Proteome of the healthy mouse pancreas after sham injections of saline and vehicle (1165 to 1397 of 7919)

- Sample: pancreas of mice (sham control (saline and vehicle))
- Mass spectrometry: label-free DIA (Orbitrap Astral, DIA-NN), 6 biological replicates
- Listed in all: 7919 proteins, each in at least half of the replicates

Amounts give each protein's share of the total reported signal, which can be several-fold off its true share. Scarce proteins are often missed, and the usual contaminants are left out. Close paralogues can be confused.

| symbol | protein id | description | amount (ppm) |
| --- | --- | --- | --- |
| Tnxb | A0A5F8MPH8 | Tenascin XB | 69 |
| Sult1c2 | Q9D939 | Sulfotransferase 1C2 | 69 |
| Paics | Q9DCL9 | Bifunctional phosphoribosylaminoimidazole carboxylase/phosphoribosylaminoimidazole succinocarboxamide synthetase | 69 |
| Nhsl3 | A2A7S8 | NHS-like protein 3 | 69 |
| Isyna1 | Q9JHU9 | Inositol-3-phosphate synthase 1 | 69 |
| Dync1li1 | Q8R1Q8 | Cytoplasmic dynein 1 light intermediate chain 1 | 69 |
| Hspb1 | P14602 | Heat shock protein beta-1 | 68 |
| Hp | Q61646 | Haptoglobin | 68 |
| Nop56 | Q9D6Z1 | Nucleolar protein 56 | 68 |
| Atp5pf | P97450 | ATP synthase peripheral stalk subunit F6, mitochondrial | 68 |
| Naa25 | Q8BWZ3 | N-alpha-acetyltransferase 25, NatB auxiliary subunit | 68 |
| Grpel1 | Q99LP6 | GrpE protein homolog 1, mitochondrial | 68 |
| Cad | B2RQC6 | Multifunctional protein CAD | 68 |
| Trappc8 | A0A286YCX6 | Trafficking protein particle complex 8 | 68 |
| Snrpd1 | P62315 | Small nuclear ribonucleoprotein Sm D1 | 68 |
| Chmp4b | Q9D8B3 | Charged multivesicular body protein 4b | 67 |
| Gga1 | Q8R0H9 | ADP-ribosylation factor-binding protein GGA1 | 67 |
| Rab6a | P35279 | Ras-related protein Rab-6A | 67 |
| Blmh | Q8R016 | Bleomycin hydrolase | 67 |
| Acad9 | Q8JZN5 | Complex I assembly factor ACAD9, mitochondrial | 67 |
| Slc7a8 | Q9QXW9 | Large neutral amino acids transporter small subunit 2 | 67 |
| Ergic3 | Q9CQE7 | Endoplasmic reticulum-Golgi intermediate compartment protein 3 | 67 |
| Uchl5 | Q9WUP7 | Ubiquitin carboxyl-terminal hydrolase isozyme L5 | 67 |
| Eif2a | Q8BJW6 | Eukaryotic translation initiation factor 2A | 66 |
| Ddx27 | Q921N6 | Probable ATP-dependent RNA helicase DDX27 | 66 |
| Ndufa11 | Q9D8B4 | NADH dehydrogenase [ubiquinone] 1 alpha subcomplex subunit 11 | 66 |
| Cryz | P47199 | Quinone oxidoreductase | 66 |
| G3bp1 | P97855 | Ras GTPase-activating protein-binding protein 1 | 66 |
| Cdipt | Q8VDP6 | CDP-diacylglycerol--inositol 3-phosphatidyltransferase | 66 |
| Fundc2 | Q9D6K8 | FUN14 domain-containing protein 2 | 66 |
| Nsfl1c | Q9CZ44 | NSFL1 cofactor p47 | 66 |
| Vps25 | Q9CQ80 | Vacuolar protein-sorting-associated protein 25 | 66 |
| Tmx1 | Q8VBT0 | Thioredoxin-related transmembrane protein 1 | 65 |
| Ndufa7 | Q9Z1P6 | NADH dehydrogenase [ubiquinone] 1 alpha subcomplex subunit 7 | 65 |
| Gpd2 | Q64521 | Glycerol-3-phosphate dehydrogenase, mitochondrial | 65 |
| Trim28 | Q62318 | Transcription intermediary factor 1-beta | 65 |
| Acyp1 | P56376 | Acylphosphatase-1 | 65 |
| Tsn | Q62348 | Translin | 65 |
| Mybbp1a | Q7TPV4 | Myb-binding protein 1A | 65 |
| Cbx3 | P23198 | Chromobox protein homolog 3 | 65 |
| Ide | Q9JHR7 | Insulin-degrading enzyme | 65 |
| Myl6 | Q60605 | Myosin light polypeptide 6 | 64 |
| Tgm2 | P21981 | Protein-glutamine gamma-glutamyltransferase 2 | 64 |
| Vwa5a | Q99KC8 | von Willebrand factor A domain-containing protein 5A | 64 |
| Fuom | Q8R2K1 | Fucose mutarotase | 64 |
| Atp6v0d1 | P51863 | V-type proton ATPase subunit d 1 | 64 |
| Impdh1 | P50096 | Inosine-5'-monophosphate dehydrogenase 1 | 64 |
| Stx5 | Q8K1E0 | Syntaxin-5 | 64 |
| Erich5 | Q8K0S2 | Glutamate-rich protein 5 | 64 |
| Jup | Q02257 | Junction plakoglobin | 64 |
| Cenpv | Q9CXS4 | Centromere protein V | 63 |
| Isoc1 | Q91V64 | Isochorismatase domain-containing protein 1 | 63 |
| Muc1 | Q02496 | Mucin-1 | 63 |
| Pepd | Q11136 | Xaa-Pro dipeptidase | 63 |
| Ptpa | P58389 | Serine/threonine-protein phosphatase 2A activator | 63 |
| Pfas | Q5SUR0 | Phosphoribosylformylglycinamidine synthase | 63 |
| Cachd1 | Q6PDJ1 | VWFA and cache domain-containing protein 1 | 63 |
| Prkar2a | P12367 | cAMP-dependent protein kinase type II-alpha regulatory subunit | 63 |
| Ipo4 | Q8VI75 | Importin-4 | 63 |
| Derl3 | Q9D8K3 | Derlin-3 | 63 |
| Myo1d | Q5SYD0 | Unconventional myosin-Id | 62 |
| Serpinh1 | P19324 | Serpin H1 | 62 |
| Tm9sf4 | Q8BH24 | Transmembrane 9 superfamily member 4 | 62 |
| Fam98a | Q3TJZ6 | Protein FAM98A | 62 |
| Dazap1 | Q9JII5 | DAZ-associated protein 1 | 62 |
| Eif2b2 | Q99LD9 | Translation initiation factor eIF2B subunit beta | 62 |
| Kpnb1 | P70168 | Importin subunit beta-1 | 62 |
| Pdxk | Q8K183 | Pyridoxal kinase | 62 |
| Nucks1 | Q80XU3 | Nuclear ubiquitous casein and cyclin-dependent kinase substrate 1 | 62 |
| Coasy | Q9DBL7 | Bifunctional coenzyme A synthase | 62 |
| Gtpbp1 | O08582 | GTP-binding protein 1 | 62 |
| Cpne3 | Q8BT60 | Copine-3 | 62 |
| Impdh2 | P24547 | Inosine-5'-monophosphate dehydrogenase 2 | 62 |
| Faf2 | Q3TDN2 | FAS-associated factor 2 | 62 |
| Mesd | Q9ERE7 | LRP chaperone MESD | 62 |
| Apoa4 | P06728 | Apolipoprotein A-IV | 62 |
| Slc25a1 | Q8JZU2 | Tricarboxylate transport protein, mitochondrial | 62 |
| Prps2 | Q9CS42 | Ribose-phosphate pyrophosphokinase 2 | 61 |
| Tmem33 | Q9CR67 | Transmembrane protein 33 | 61 |
| Rab27b | Q99P58 | Ras-related protein Rab-27B | 61 |
| Cd151 | O35566 | CD151 antigen | 61 |
| Pik3ap1 | Q9EQ32 | Phosphoinositide 3-kinase adapter protein 1 | 61 |
| Lmnb1 | P14733 | Lamin-B1 | 61 |
| Xpnpep1 | Q6P1B1 | Xaa-Pro aminopeptidase 1 | 61 |
| Pgm3 | Q9CYR6 | Phosphoacetylglucosamine mutase | 61 |
| Dnaja2 | Q9QYJ0 | DnaJ homolog subfamily A member 2 | 61 |
| Jak1 | P52332 | Tyrosine-protein kinase JAK1 | 61 |
| Samm50 | Q8BGH2 | Sorting and assembly machinery component 50 homolog | 61 |
| Ppa2 | Q91VM9 | Inorganic pyrophosphatase 2, mitochondrial | 61 |
| Aarsd1 | Q3THG9 | Alanyl-tRNA editing protein Aarsd1 | 61 |
| Anxa1 | P10107 | Annexin A1 | 61 |
| Eif2b5 | Q8CHW4 | Translation initiation factor eIF2B subunit epsilon | 61 |
| Psmd6 | Q99JI4 | 26S proteasome non-ATPase regulatory subunit 6 | 61 |
| Cops3 | O88543 | COP9 signalosome complex subunit 3 | 61 |
| Tmem167a | Q9CR64 | Protein kish-A | 61 |
| Slc25a4 | P48962 | ADP/ATP translocase 1 | 61 |
| Kif5b | Q61768 | Kinesin-1 heavy chain | 61 |
| Sptbn1 | Q62261 | Spectrin beta chain, non-erythrocytic 1 | 61 |
| Tmed5 | Q9CXE7 | Transmembrane emp24 domain-containing protein 5 | 61 |
| Mia3 | Q8BI84 | Transport and Golgi organization protein 1 homolog | 61 |
| Mug1 | P28665 | Murinoglobulin-1 | 60 |
| Psmc4 | P54775 | 26S proteasome regulatory subunit 6B | 60 |
| Slc38a2 | Q8CFE6 | Sodium-coupled neutral amino acid symporter 2 | 60 |
| Txndc17 | Q9CQM5 | Thioredoxin domain-containing protein 17 | 60 |
| Rtn4 | Q99P72 | Reticulon-4 | 60 |
| Msra | Q9D6Y7 | Mitochondrial peptide methionine sulfoxide reductase | 60 |
| Pdcd6 | P12815 | Programmed cell death protein 6 | 60 |
| Stx8 | O88983 | Syntaxin-8 | 60 |
| Elavl1 | P70372 | ELAV-like protein 1 | 60 |
| Rap1b | Q99JI6 | Ras-related protein Rap-1b | 60 |
| Anxa3 | O35639 | Annexin A3 | 60 |
| Slc7a1 | Q09143 | High affinity cationic amino acid transporter 1 | 60 |
| Naprt | Q8CC86 | Nicotinate phosphoribosyltransferase | 60 |
| Cacybp | Q9CXW3 | Calcyclin-binding protein | 60 |
| Golga4 | Q91VW5 | Golgin subfamily A member 4 | 60 |
| Ranbp2 | Q9ERU9 | E3 SUMO-protein ligase RanBP2 | 60 |
| Clybl | Q8R4N0 | Citramalyl-CoA lyase, mitochondrial | 60 |
| Pld3 | O35405 | 5'-3' exonuclease PLD3 | 59 |
| Nop58 | Q6DFW4 | Nucleolar protein 58 | 59 |
| Zw10 | O54692 | Centromere/kinetochore protein zw10 homolog | 59 |
| Prpf8 | Q99PV0 | Pre-mRNA-processing-splicing factor 8 | 59 |
| Csde1 | Q91W50 | Cold shock domain-containing protein E1 | 59 |
| Dynll1 | P63168 | Dynein light chain 1, cytoplasmic | 59 |
| Anp32b | Q9EST5 | Acidic leucine-rich nuclear phosphoprotein 32 family member B | 59 |
| Clint1 | Q99KN9 | Clathrin interactor 1 | 59 |
| Mat2b | Q99LB6 | Methionine adenosyltransferase 2 subunit beta | 59 |
| Pdlim5 | Q8CI51 | PDZ and LIM domain protein 5 | 59 |
| Anpep | P97449 | Aminopeptidase N | 59 |
| Eif2b4 | Q61749 | Translation initiation factor eIF2B subunit delta | 59 |
| Eif2b3 | B1AUN2 | Translation initiation factor eIF2B subunit gamma | 59 |
| Ctnnb1 | Q02248 | Catenin beta-1 | 59 |
| Ak1 | Q9R0Y5 | Adenylate kinase isoenzyme 1 | 59 |
| Nhp2 | Q9CRB2 | H/ACA ribonucleoprotein complex subunit 2 | 59 |
| Ppp1ca | P62137 | Serine/threonine-protein phosphatase PP1-alpha catalytic subunit | 59 |
| Adsl | P54822 | Adenylosuccinate lyase | 59 |
| Inpp1 | P49442 | Inositol polyphosphate 1-phosphatase | 58 |
| Dnaja1 | P63037 | DnaJ homolog subfamily A member 1 | 58 |
| Tmem181a | A0A338P7C9 | Transmembrane protein 181A | 58 |
| Impa1 | O55023 | Inositol monophosphatase 1 | 58 |
| Mtch2 | Q791V5 | Mitochondrial carrier homolog 2 | 58 |
| Dtnb | O70585 | Dystrobrevin beta | 58 |
| Ppp3ca | P63328 | Protein phosphatase 3 catalytic subunit alpha | 58 |
| Vps36 | Q91XD6 | Vacuolar protein-sorting-associated protein 36 | 58 |
| Tpr | F6ZDS4 | Nucleoprotein TPR | 58 |
| Mapre1 | Q61166 | Microtubule-associated protein RP/EB family member 1 | 58 |
| Atp6v1h | Q8BVE3 | V-type proton ATPase subunit H | 58 |
| Prpf19 | Q99KP6 | Pre-mRNA-processing factor 19 | 58 |
| Sco1 | Q5SUC9 | Protein SCO1 homolog, mitochondrial | 58 |
| Rsu1 | Q01730 | Ras suppressor protein 1 | 58 |
| Ndufb7 | Q9CR61 | NADH dehydrogenase [ubiquinone] 1 beta subcomplex subunit 7 | 57 |
| Slc39a11 | Q8BWY7 | Zinc transporter ZIP11 | 57 |
| Sub1 | P11031 | Activated RNA polymerase II transcriptional coactivator p15 | 57 |
| Ppp1r7 | Q3UM45 | Protein phosphatase 1 regulatory subunit 7 | 57 |
| Rheb | Q921J2 | GTP-binding protein Rheb | 57 |
| Ank3 | G5E8K5 | Ankyrin-3 | 57 |
| Cmas | Q99KK2 | N-acylneuraminate cytidylyltransferase | 56 |
| Matr3 | Q8K310 | Matrin-3 | 56 |
| Trappc3 | O55013 | Trafficking protein particle complex subunit 3 | 56 |
| Acbd3 | Q8BMP6 | Golgi resident protein GCP60 | 56 |
| Pafah1b2 | Q61206 | Platelet-activating factor acetylhydrolase IB subunit alpha2 | 56 |
| Ccdc124 | Q9D8X2 | Coiled-coil domain-containing protein 124 | 56 |
| Tollip | Q9QZ06 | Toll-interacting protein | 56 |
| Gstk1 | Q9DCM2 | Glutathione S-transferase kappa 1 | 56 |
| Hspg2 | Q05793 | Basement membrane-specific heparan sulfate proteoglycan core protein | 56 |
| Ifrd1 | P19182 | Interferon-related developmental regulator 1 | 56 |
| Marcks | P26645 | Myristoylated alanine-rich C-kinase substrate | 56 |
| Capza1 | P47753 | F-actin-capping protein subunit alpha-1 | 56 |
| Tra2b | P62996 | Transformer-2 protein homolog beta | 55 |
| Pin4 | Q9CWW6 | Peptidyl-prolyl cis-trans isomerase NIMA-interacting 4 | 55 |
| Abhd11 | Q8K4F5 | sn-1-specific diacylglycerol lipase ABHD11 | 55 |
| Lamb1 | P02469 | Laminin subunit beta-1 | 55 |
| Snx6 | Q6P8X1 | Sorting nexin-6 | 55 |
| Gna14 | P30677 | Guanine nucleotide-binding protein subunit alpha-14 | 55 |
| Hsph1 | Q61699 | Heat shock protein 105 kDa | 55 |
| Ap2m1 | P84091 | AP-2 complex subunit mu | 55 |
| Sarnp | Q9D1J3 | SAP domain-containing ribonucleoprotein | 55 |
| Heatr1 | G3X9B1 | HEAT repeat-containing protein 1 | 55 |
| Snx3 | O70492 | Sorting nexin-3 | 55 |
| Rdx | P26043 | Radixin | 55 |
| Dag1 | Q62165 | Dystroglycan 1 | 55 |
| Wdr1 | O88342 | WD repeat-containing protein 1 | 55 |
| Vcl | Q64727 | Vinculin | 55 |
| Plin3 | Q9DBG5 | Perilipin-3 | 55 |
| Map4 | P27546 | Microtubule-associated protein 4 | 55 |
| Bnip1 | Q6QD59 | Vesicle transport protein SEC20 | 55 |
| Pum3 | Q8BKS9 | Pumilio homolog 3 | 55 |
| Rab5c | P35278 | Ras-related protein Rab-5C | 54 |
| Selenot | P62342 | Thioredoxin reductase-like selenoprotein T | 54 |
| L2hgdh | Q91YP0 | L-2-hydroxyglutarate dehydrogenase, mitochondrial | 54 |
| Q91V76 | Q91V76 | Ester hydrolase C11orf54 homolog | 54 |
| Rad23a | P54726 | UV excision repair protein RAD23 homolog A | 54 |
| Ethe1 | Q9DCM0 | Persulfide dioxygenase ETHE1, mitochondrial | 54 |
| Snu13 | Q9D0T1 | NHP2-like protein 1 | 54 |
| Ndufa3 | Q9CQ91 | NADH dehydrogenase [ubiquinone] 1 alpha subcomplex subunit 3 | 54 |
| Mta1 | Q8K4B0 | Metastasis-associated protein MTA1 | 54 |
| Lactb2 | Q99KR3 | Endoribonuclease LACTB2 | 54 |
| Mrps22 | Q9CXW2 | Small ribosomal subunit protein mS22 | 54 |
| Nudc | O35685 | Nuclear migration protein nudC | 54 |
| Cdc37 | Q61081 | Hsp90 co-chaperone Cdc37 | 54 |
| Capns1 | O88456 | Calpain small subunit 1 | 54 |
| Ldhd | Q7TNG8 | Probable D-lactate dehydrogenase, mitochondrial | 54 |
| Lypla2 | Q9WTL7 | Acyl-protein thioesterase 2 | 54 |
| Psme1 | P97371 | Proteasome activator complex subunit 1 | 54 |
| Tgoln1 | Q62313 | Trans-Golgi network integral membrane protein 1 | 53 |
| Man1a1 | P45700 | Mannosyl-oligosaccharide 1,2-alpha-mannosidase IA | 53 |
| Strap | Q9Z1Z2 | Serine-threonine kinase receptor-associated protein | 53 |
| Pdcd5 | P56812 | Programmed cell death protein 5 | 53 |
| Umps | P13439 | Uridine 5'-monophosphate synthase | 53 |
| Serpinc1 | P32261 | Antithrombin-III | 53 |
| Ddb1 | Q3U1J4 | DNA damage-binding protein 1 | 53 |
| Ubp1 | Q811S7 | Upstream-binding protein 1 | 53 |
| Bhlha15 | Q9QYC3 | Class A basic helix-loop-helix protein 15 | 53 |
| Dgkz | Q80UP3 | Diacylglycerol kinase zeta | 53 |
| Npepps | Q11011 | Puromycin-sensitive aminopeptidase | 53 |
| Kyat1 | Q8BTY1 | Kynurenine--oxoglutarate transaminase 1 | 53 |
| Ap3s1 | Q9DCR2 | AP-3 complex subunit sigma-1 | 53 |
| Nit2 | Q9JHW2 | Omega-amidase NIT2 | 53 |
| Ap2s1 | P62743 | AP-2 complex subunit sigma | 53 |
| Mri1 | Q9CQT1 | Methylthioribose-1-phosphate isomerase | 53 |
| Mapre2 | Q8R001 | Microtubule-associated protein RP/EB family member 2 | 53 |
| Ewsr1 | Q61545 | RNA-binding protein EWS | 53 |
| Ces1c | P23953 | Carboxylesterase 1C | 53 |
| Exoc8 | Q6PGF7 | Exocyst complex component 8 | 53 |
| Dnm2 | P39054 | Dynamin-2 | 52 |
| Snrpb2 | Q9CQI7 | U2 small nuclear ribonucleoprotein B'' | 52 |
| Xrcc5 | P27641 | X-ray repair cross-complementing protein 5 | 52 |
| Prps1 | Q9D7G0 | Ribose-phosphate pyrophosphokinase 1 | 52 |
| Asah1 | Q9WV54 | Acid ceramidase | 52 |
| Rps6ka1 | P18653 | Ribosomal protein S6 kinase alpha-1 | 52 |
| Mindy1 | Q76LS9 | Ubiquitin carboxyl-terminal hydrolase MINDY-1 | 52 |
| Hsd17b8 | P50171 | (3R)-3-hydroxyacyl-CoA dehydrogenase | 52 |
| Banf1 | O54962 | Barrier-to-autointegration factor | 52 |
| Pdlim1 | O70400 | PDZ and LIM domain protein 1 | 52 |